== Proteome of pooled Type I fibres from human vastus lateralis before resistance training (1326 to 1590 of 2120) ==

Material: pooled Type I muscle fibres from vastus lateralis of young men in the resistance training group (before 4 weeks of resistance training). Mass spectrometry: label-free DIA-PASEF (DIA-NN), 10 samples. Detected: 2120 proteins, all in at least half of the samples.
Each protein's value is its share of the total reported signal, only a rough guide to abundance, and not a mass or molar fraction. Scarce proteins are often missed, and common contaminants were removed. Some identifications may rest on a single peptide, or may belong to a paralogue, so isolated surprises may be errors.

Importin subunit alpha-5 (KPNA1) [P52294]: 40 ppm; Phosphoribosyl pyrophosphate synthase-associated protein 2 (PRPSAP2) [O60256]: 40 ppm; Mitochondrial import inner membrane translocase subunit Tim22 (TIMM22) [Q9Y584]: 40 ppm; Protein S100-A16 (S100A16) [Q96FQ6]: 40 ppm; Haloacid dehalogenase-like hydrolase domain-containing 5 (HDHD5) [Q9BXW7]: 40 ppm; Inter-alpha-trypsin inhibitor heavy chain H4 (ITIH4) [Q14624]: 40 ppm; Neutral alpha-glucosidase AB (GANAB) [Q14697]: 40 ppm; Serine/arginine-rich splicing factor 3 (SRSF3) [P84103]: 40 ppm; Malectin (MLEC) [Q14165]: 40 ppm; 26S proteasome non-ATPase regulatory subunit 7 (PSMD7) [P51665]: 40 ppm; ADP-ribosylhydrolase ARH3 (ADPRS) [Q9NX46]: 40 ppm; Protein phosphatase 1A (PPM1A) [P35813]: 40 ppm; Sulfite oxidase, mitochondrial (SUOX) [P51687]: 39 ppm; Large ribosomal subunit protein bL17m (MRPL17) [Q9NRX2]: 39 ppm; Alanine aminotransferase 2 (GPT2) [Q8TD30]: 39 ppm; GDH/6PGL endoplasmic bifunctional protein (H6PD) [O95479]: 39 ppm; Proliferating cell nuclear antigen (PCNA) [P12004]: 39 ppm; Nucleobindin-1 (NUCB1) [Q02818]: 39 ppm; Syntaxin-7 (STX7) [O15400]: 39 ppm; COP9 signalosome complex subunit 1 (GPS1) [Q13098]: 39 ppm; Spermidine synthase (SRM) [P19623]: 39 ppm; TIP41-like protein (TIPRL) [O75663]: 39 ppm; Carotenoid-cleaving dioxygenase, mitochondrial (BCO2) [Q9BYV7]: 39 ppm.
Peptidyl-prolyl cis-trans isomerase D (PPID) [Q08752]: 39 ppm; Monocarboxylate transporter 1 (SLC16A1) [P53985]: 39 ppm; Protein-cysteine N-palmitoyltransferase HHAT-like protein (HHATL) [Q9HCP6]: 39 ppm; Large ribosomal subunit protein mL45 (MRPL45) [Q9BRJ2]: 38 ppm; Phospholysine phosphohistidine inorganic pyrophosphate phosphatase (LHPP) [Q9H008]: 38 ppm; Copper transport protein ATOX1 (ATOX1) [O00244]: 38 ppm; Branched-chain-amino-acid aminotransferase, mitochondrial (BCAT2) [O15382]: 38 ppm; Coiled-coil domain-containing protein 124 (CCDC124) [Q96CT7]: 38 ppm; Cytochrome c oxidase assembly factor 7 (COA7) [Q96BR5]: 38 ppm; Cdc42-interacting protein 4 (TRIP10) [Q15642]: 38 ppm; Cytoplasmic dynein 1 light intermediate chain 2 (DYNC1LI2) [O43237]: 38 ppm; Phosphomevalonate kinase (PMVK) [Q15126]: 38 ppm; Hydroxymethylglutaryl-CoA lyase, mitochondrial (HMGCL) [P35914]: 38 ppm; Mitochondrial-processing peptidase subunit beta (PMPCB) [O75439]: 38 ppm; TAR DNA-binding protein 43 (TARDBP) [Q13148]: 38 ppm; Translational activator of cytochrome c oxidase 1 (TACO1) [Q9BSH4]: 38 ppm; Ubiquitin-fold modifier-conjugating enzyme 1 (UFC1) [Q9Y3C8]: 38 ppm; Corrinoid adenosyltransferase MMAB (MMAB) [Q96EY8]: 38 ppm; NADH dehydrogenase [ubiquinone] 1 alpha subcomplex assembly factor 2 (NDUFAF2) [Q8N183]: 38 ppm; Guanine nucleotide-binding protein G(I)/G(S)/G(T) subunit beta-1 (GNB1) [P62873]: 37 ppm; Transportin-1 (TNPO1) [Q92973]: 37 ppm; SH3 domain-containing kinase-binding protein 1 (SH3KBP1) [Q96B97]: 37 ppm; N-alpha-acetyltransferase 50 (NAA50) [Q9GZZ1]: 37 ppm.
2-oxoadipate dehydrogenase complex component E1 (DHTKD1) [Q96HY7]: 37 ppm; Small ribosomal subunit protein eS27 (RPS27) [P42677]: 37 ppm; ATP-dependent (S)-NAD(P)H-hydrate dehydratase (NAXD) [Q8IW45]: 37 ppm; Eukaryotic translation initiation factor 2A (EIF2A) [Q9BY44]: 37 ppm; Src substrate cortactin (CTTN) [Q14247]: 37 ppm; Acireductone dioxygenase (ADI1) [Q9BV57]: 37 ppm; Ribosomal protein uL24-like (RPL26L1) [Q9UNX3]: 37 ppm; Amine oxidase [flavin-containing] A (MAOA) [P21397]: 37 ppm; Mitogen-activated protein kinase 14 (MAPK14) [Q16539]: 37 ppm; Endonuclease G, mitochondrial (ENDOG) [Q14249]: 37 ppm; Triokinase/FMN cyclase (TKFC) [Q3LXA3]: 37 ppm; Sideroflexin-1 (SFXN1) [Q9H9B4]: 37 ppm; Chloride intracellular channel protein 5 (CLIC5) [Q9NZA1]: 37 ppm; Phosphoglycerate kinase 2 (PGK2) [P07205]: 37 ppm; Ras-related protein Rab-9A (RAB9A) [P51151]: 37 ppm; Retinol-binding protein 1 (RBP1) [P09455]: 37 ppm; Eukaryotic translation initiation factor 3 subunit M (EIF3M) [Q7L2H7]: 37 ppm; Small ribosomal subunit protein uS5 (RPS2) [P15880]: 37 ppm; BRISC complex subunit Abraxas 2 (ABRAXAS2) [Q15018]: 37 ppm; Beta-1-syntrophin (SNTB1) [Q13884]: 36 ppm; Dual specificity phosphatase 29 (DUSP29) [Q68J44]: 36 ppm; Galactokinase (GALK1) [P51570]: 36 ppm; Very-long-chain (3R)-3-hydroxyacyl-CoA dehydratase 1 (HACD1) [B0YJ81]: 36 ppm.
Trafficking protein particle complex subunit 3 (TRAPPC3) [O43617]: 36 ppm; Interleukin enhancer-binding factor 3 (ILF3) [Q12906]: 36 ppm; Heterogeneous nuclear ribonucleoprotein F (HNRNPF) [P52597]: 36 ppm; Copper chaperone for superoxide dismutase (CCS) [O14618]: 36 ppm; Acidic leucine-rich nuclear phosphoprotein 32 family member E (ANP32E) [Q9BTT0]: 36 ppm; Reticulophagy regulator 1 (RETREG1) [Q9H6L5]: 36 ppm; Clathrin light chain B (CLTB) [P09497]: 36 ppm; Ras-related protein R-Ras (RRAS) [P10301]: 36 ppm; Apoptosis regulator BAX (BAX) [Q07812]: 36 ppm; Transmembrane protein 143 (TMEM143) [Q96AN5]: 36 ppm; Major vault protein (MVP) [Q14764]: 36 ppm; Tubulin polymerization-promoting protein (TPPP) [O94811]: 36 ppm; Anamorsin (CIAPIN1) [Q6FI81]: 36 ppm; Large ribosomal subunit protein eL31 (RPL31) [P62899]: 36 ppm; Delta-aminolevulinic acid dehydratase (ALAD) [P13716]: 36 ppm; Calponin-3 (CNN3) [Q15417]: 36 ppm; Programmed cell death protein 6 (PDCD6) [O75340]: 36 ppm; Small ribosomal subunit protein eS1 (RPS3A) [P61247]: 36 ppm; ERI1 exoribonuclease 3 (ERI3) [O43414]: 36 ppm; ATP-dependent RNA helicase DDX19B (DDX19B) [Q9UMR2]: 35 ppm; Ecto-ADP-ribosyltransferase 3 (ART3) [Q13508]: 35 ppm; Aquaporin-1 (AQP1) [P29972]: 35 ppm; Myosin-11 (MYH11) [P35749]: 35 ppm.
Protein arginine N-methyltransferase 5 (PRMT5) [O14744]: 35 ppm; Heterogeneous nuclear ribonucleoproteins C1/C2 (HNRNPC) [P07910]: 35 ppm; Vacuolar protein sorting-associated protein VTA1 homolog (VTA1) [Q9NP79]: 35 ppm; ATP-dependent RNA helicase A (DHX9) [Q08211]: 35 ppm; Valine--tRNA ligase (VARS1) [P26640]: 35 ppm; Coatomer subunit beta' (COPB2) [P35606]: 35 ppm; Proteasome subunit beta type-7 (PSMB7) [Q99436]: 35 ppm; RNA-binding protein RO60 (RO60) [P10155]: 34 ppm; Actin-related protein 2/3 complex subunit 5 (ARPC5) [O15511]: 34 ppm; Cullin-4A (CUL4A) [Q13619]: 34 ppm; Protein transport protein Sec61 subunit beta (SEC61B) [P60468]: 34 ppm; Casein kinase II subunit alpha (CSNK2A1) [P68400]: 34 ppm; DCC-interacting protein 13-alpha (APPL1) [Q9UKG1]: 34 ppm; Charged multivesicular body protein 4b (CHMP4B) [Q9H444]: 34 ppm; Peptidyl-prolyl cis-trans isomerase FKBP7 (FKBP7) [Q9Y680]: 34 ppm; ATP-binding cassette sub-family F member 1 (ABCF1) [Q8NE71]: 34 ppm; Eukaryotic translation initiation factor 4B (EIF4B) [P23588]: 34 ppm; Xin actin-binding repeat-containing protein 2 (XIRP2) [A4UGR9]: 34 ppm; Ras-related protein Rab-6A (RAB6A) [P20340]: 34 ppm; Sperm-associated antigen 7 (SPAG7) [O75391]: 34 ppm; Prefoldin subunit 5 (PFDN5) [Q99471]: 34 ppm; Phospholipase A-2-activating protein (PLAA) [Q9Y263]: 34 ppm; Mitochondrial transcription rescue factor 1 (MTRES1) [Q9P0P8]: 34 ppm.
Sorting nexin-2 (SNX2) [O60749]: 34 ppm; Nuclear pore glycoprotein p62 (NUP62) [P37198]: 33 ppm; Proteasome activator complex subunit 2 (PSME2) [Q9UL46]: 33 ppm; Importin-7 (IPO7) [O95373]: 33 ppm; Protein phosphatase 1B (PPM1B) [O75688]: 33 ppm; Protein SGT1 homolog (SUGT1) [Q9Y2Z0]: 33 ppm; Serine/threonine-protein kinase Nek7 (NEK7) [Q8TDX7]: 33 ppm; Cytoplasmic dynein 1 intermediate chain 2 (DYNC1I2) [Q13409]: 33 ppm; RNA 3'-terminal phosphate cyclase (RTCA) [O00442]: 33 ppm; N-acetylneuraminate-9-phosphate synthase (NANS) [Q9NR45]: 33 ppm; Bifunctional phosphoribosylaminoimidazole carboxylase/phosphoribosylaminoimidazole succinocarboxamide synthetase (PAICS) [P22234]: 33 ppm; Replication protein A 32 kDa subunit (RPA2) [P15927]: 33 ppm; DDB1- and CUL4-associated factor 6 (DCAF6) [Q58WW2]: 33 ppm; Methylglutaconyl-CoA hydratase, mitochondrial (AUH) [Q13825]: 33 ppm; Mitochondrial import inner membrane translocase subunit Tim21 (TIMM21) [Q9BVV7]: 33 ppm; Mitochondrial import inner membrane translocase subunit Tim9 (TIMM9) [Q9Y5J7]: 33 ppm; Ubiquitin carboxyl-terminal hydrolase isozyme L5 (UCHL5) [Q9Y5K5]: 33 ppm; Neprilysin (MME) [P08473]: 33 ppm; Eukaryotic initiation factor 4A-I (EIF4A1) [P60842]: 33 ppm; Stomatin-like protein 2, mitochondrial (STOML2) [Q9UJZ1]: 32 ppm; Echinoderm microtubule-associated protein-like 1 (EML1) [O00423]: 32 ppm; Staphylococcal nuclease domain-containing protein 1 (SND1) [Q7KZF4]: 32 ppm; Bifunctional coenzyme A synthase (COASY) [Q13057]: 32 ppm.
Hydroxymethylglutaryl-CoA synthase, mitochondrial (HMGCS2) [P54868]: 32 ppm; Coiled-coil-helix-coiled-coil-helix domain-containing protein 2 (CHCHD2) [Q9Y6H1]: 32 ppm; Vacuolar protein-sorting-associated protein 25 (VPS25) [Q9BRG1]: 32 ppm; Large ribosomal subunit protein uL22 (RPL17) [P18621]: 32 ppm; Nitric oxide synthase 1 (NOS1) [P29475]: 32 ppm; Leucine--tRNA ligase, cytoplasmic (LARS1) [Q9P2J5]: 32 ppm; DNA fragmentation factor subunit alpha (DFFA) [O00273]: 32 ppm; Chloride intracellular channel protein 1 (CLIC1) [O00299]: 32 ppm; Fibulin-5 (FBLN5) [Q9UBX5]: 32 ppm; E3 ubiquitin-protein ligase RNF114 (RNF114) [Q9Y508]: 32 ppm; Putative histone H2B type 2-C (H2BC20P) [Q6DN03]: 31 ppm; NADH dehydrogenase (ubiquinone) complex I, assembly factor 6 (NDUFAF6) [Q330K2]: 31 ppm; 26S proteasome regulatory subunit 8 (PSMC5) [P62195]: 31 ppm; Ankyrin-3 (ANK3) [Q12955]: 31 ppm; Lysosome-associated membrane glycoprotein 1 (LAMP1) [P11279]: 31 ppm; Enhancer of rudimentary homolog (ERH) [P84090]: 31 ppm; Metaxin-1 (MTX1) [Q13505]: 31 ppm; Basal cell adhesion molecule (BCAM) [P50895]: 31 ppm; Adenosine 5'-monophosphoramidase HINT3 (HINT3) [Q9NQE9]: 31 ppm; Early endosome antigen 1 (EEA1) [Q15075]: 31 ppm; Peptidyl-prolyl cis-trans isomerase-like 3 (PPIL3) [Q9H2H8]: 31 ppm; Echinoderm microtubule-associated protein-like 2 (EML2) [O95834]: 31 ppm; Histone-lysine N-methyltransferase SETD7 (SETD7) [Q8WTS6]: 31 ppm.
Signal recognition particle 9 kDa protein (SRP9) [P49458]: 31 ppm; Integrin alpha-7 (ITGA7) [Q13683]: 31 ppm; Muscleblind-like protein 1 (MBNL1) [Q9NR56]: 31 ppm; von Willebrand factor A domain-containing protein 8 (VWA8) [A3KMH1]: 31 ppm; Small ribosomal subunit protein mS39 (PTCD3) [Q96EY7]: 31 ppm; Adenosine kinase (ADK) [P55263]: 31 ppm; COP9 signalosome complex subunit 7a (COPS7A) [Q9UBW8]: 31 ppm; Palladin (PALLD) [Q8WX93]: 30 ppm; Lanosterol synthase (LSS) [P48449]: 30 ppm; Flotillin-1 (FLOT1) [O75955]: 30 ppm; Epimerase family protein SDR39U1 (SDR39U1) [Q9NRG7]: 30 ppm; Ezrin (EZR) [P15311]: 30 ppm; Platelet factor 4 (PF4) [P02776]: 30 ppm; Complement component C9 (C9) [P02748]: 30 ppm; Arginine-hydroxylase NDUFAF5, mitochondrial (NDUFAF5) [Q5TEU4]: 30 ppm; Endoribonuclease LACTB2 (LACTB2) [Q53H82]: 30 ppm; Polyadenylate-binding protein-interacting protein 1 (PAIP1) [Q9H074]: 30 ppm; Tumor protein D53 (TPD52L1) [Q16890]: 30 ppm; Splicing factor, proline- and glutamine-rich (SFPQ) [P23246]: 30 ppm; Catechol O-methyltransferase (COMT) [P21964]: 30 ppm; Charged multivesicular body protein 2a (CHMP2A) [O43633]: 30 ppm; Choline transporter-like protein 2 (SLC44A2) [Q8IWA5]: 30 ppm; Transforming growth factor-beta-induced protein ig-h3 (TGFBI) [Q15582]: 29 ppm.
N6-Methyl-AMP deaminase (MAPDA) [Q6DHV7]: 29 ppm; Eukaryotic translation initiation factor 6 (EIF6) [P56537]: 29 ppm; Immunoglobulin heavy variable 3-30 (IGHV3-30) [P01768]: 29 ppm; Cytoplasmic protein NCK2 (NCK2) [O43639]: 29 ppm; Inosine triphosphate pyrophosphatase (ITPA) [Q9BY32]: 29 ppm; Actin-related protein 10 (ACTR10) [Q9NZ32]: 29 ppm; Ubiquitin-associated protein 2 (UBAP2) [Q5T6F2]: 29 ppm; Phytanoyl-CoA dioxygenase, peroxisomal (PHYH) [O14832]: 29 ppm; Beta-glucuronidase (GUSB) [P08236]: 29 ppm; Small ribosomal subunit protein mS29 (DAP3) [P51398]: 29 ppm; Isoamyl acetate-hydrolyzing esterase 1 homolog (IAH1) [Q2TAA2]: 29 ppm; Citramalyl-CoA lyase, mitochondrial (CLYBL) [Q8N0X4]: 29 ppm; Proliferation-associated protein 2G4 (PA2G4) [Q9UQ80]: 29 ppm; Coatomer subunit delta (ARCN1) [P48444]: 29 ppm; F-actin-capping protein subunit alpha-1 (CAPZA1) [P52907]: 29 ppm; Guanine nucleotide-binding protein G(I)/G(S)/G(O) subunit gamma-11 (GNG11) [P61952]: 29 ppm; AMP deaminase 3 (AMPD3) [Q01432]: 29 ppm; Small ribosomal subunit protein uS13 (RPS18) [P62269]: 29 ppm; Succinyl-CoA:3-ketoacid coenzyme A transferase 1, mitochondrial (OXCT1) [P55809]: 29 ppm; Eukaryotic peptide chain release factor subunit 1 (ETF1) [P62495]: 29 ppm; STE20-like serine/threonine-protein kinase (SLK) [Q9H2G2]: 29 ppm; Thioredoxin domain-containing protein 5 (TXNDC5) [Q8NBS9]: 29 ppm; Lysosome-associated membrane glycoprotein 2 (LAMP2) [P13473]: 29 ppm.
Lambda-crystallin homolog (CRYL1) [Q9Y2S2]: 29 ppm; Serine/arginine-rich splicing factor 1 (SRSF1) [Q07955]: 29 ppm; Striatin-3 (STRN3) [Q13033]: 29 ppm; Pikachurin (EGFLAM) [Q63HQ2]: 29 ppm; ADP-ribosylation factor-like protein 8B (ARL8B) [Q9NVJ2]: 29 ppm; Cathepsin G (CTSG) [P08311]: 29 ppm; Ras-related protein Rab-24 (RAB24) [Q969Q5]: 28 ppm; Malonyl-CoA decarboxylase, mitochondrial (MLYCD) [O95822]: 28 ppm; Small nuclear ribonucleoprotein-associated proteins B and B' (SNRPB) [P14678]: 28 ppm; DnaJ homolog subfamily A member 4 (DNAJA4) [Q8WW22]: 28 ppm; Rab GTPase-binding effector protein 1 (RABEP1) [Q15276]: 28 ppm; Retinal dehydrogenase 2 (ALDH1A2) [O94788]: 28 ppm; Protein MEMO1 (MEMO1) [Q9Y316]: 28 ppm; Eukaryotic translation initiation factor 4 gamma 2 (EIF4G2) [P78344]: 28 ppm; Reticulocalbin-2 (RCN2) [Q14257]: 28 ppm; YTH domain-containing family protein 3 (YTHDF3) [Q7Z739]: 28 ppm; KH domain-containing, RNA-binding, signal transduction-associated protein 1 (KHDRBS1) [Q07666]: 28 ppm; Neurolysin, mitochondrial (NLN) [Q9BYT8]: 28 ppm; Kinectin (KTN1) [Q86UP2]: 28 ppm; Transmembrane emp24 domain-containing protein 4 (TMED4) [Q7Z7H5]: 28 ppm; ADP-ribosylation factor-like protein 1 (ARL1) [P40616]: 28 ppm; N-acetyltaurine hydrolase (PTER) [Q96BW5]: 27 ppm; Tubulin polymerization-promoting protein family member 3 (TPPP3) [Q9BW30]: 27 ppm.
N-lysine methyltransferase SMYD2 (SMYD2) [Q9NRG4]: 27 ppm; Transgelin-2 (TAGLN2) [P37802]: 27 ppm; Nuclear migration protein nudC (NUDC) [Q9Y266]: 27 ppm; Actin-related protein 2/3 complex subunit 2 (ARPC2) [O15144]: 27 ppm; Plasminogen (PLG) [P00747]: 27 ppm; Serine--tRNA ligase, cytoplasmic (SARS1) [P49591]: 27 ppm; Homer protein homolog 2 (HOMER2) [Q9NSB8]: 27 ppm; Sorting nexin-3 (SNX3) [O60493]: 27 ppm; Ubiquitin-associated protein 2-like (UBAP2L) [Q14157]: 27 ppm; Leucine-rich alpha-2-glycoprotein (LRG1) [P02750]: 27 ppm; Peptidyl-prolyl cis-trans isomerase C (PPIC) [P45877]: 27 ppm; Talin-2 (TLN2) [Q9Y4G6]: 27 ppm; Nuclear protein localization protein 4 homolog (NPLOC4) [Q8TAT6]: 27 ppm; Glutathione synthetase (GSS) [P48637]: 27 ppm; Mitochondrial import receptor subunit TOM40 homolog (TOMM40) [O96008]: 27 ppm; AP-1 complex subunit beta-1 (AP1B1) [Q10567]: 27 ppm; Small ribosomal subunit protein mS27 (MRPS27) [Q92552]: 27 ppm; Dipeptidyl peptidase 3 (DPP3) [Q9NY33]: 27 ppm; Adapter SH3BGRL (SH3BGRL) [O75368]: 27 ppm; RuvB-like 1 (RUVBL1) [Q9Y265]: 27 ppm; CLIP-associating protein 2 (CLASP2) [O75122]: 27 ppm; Large ribosomal subunit protein mL49 (MRPL49) [Q13405]: 26 ppm; 2',3'-cyclic-nucleotide 3'-phosphodiesterase (CNP) [P09543]: 26 ppm.
Unconventional myosin-XVIIIa (MYO18A) [Q92614]: 26 ppm; Constitutive coactivator of PPAR-gamma-like protein 1 (FAM120A) [Q9NZB2]: 26 ppm; Protein PBDC1 (PBDC1) [Q9BVG4]: 26 ppm; Cullin-1 (CUL1) [Q13616]: 26 ppm; Gephyrin (GPHN) [Q9NQX3]: 26 ppm; Iron-sulfur cluster assembly 2 homolog, mitochondrial (ISCA2) [Q86U28]: 26 ppm; HLA class II histocompatibility antigen, DR alpha chain (HLA-DRA) [P01903]: 26 ppm; Large ribosomal subunit protein mL44 (MRPL44) [Q9H9J2]: 26 ppm; Cystatin-C (CST3) [P01034]: 26 ppm; Ferredoxin-2, mitochondrial (FDX2) [Q6P4F2]: 26 ppm; Small ribosomal subunit protein uS3 (RPS3) [P23396]: 26 ppm; Transcription and mRNA export factor ENY2 (ENY2) [Q9NPA8]: 26 ppm.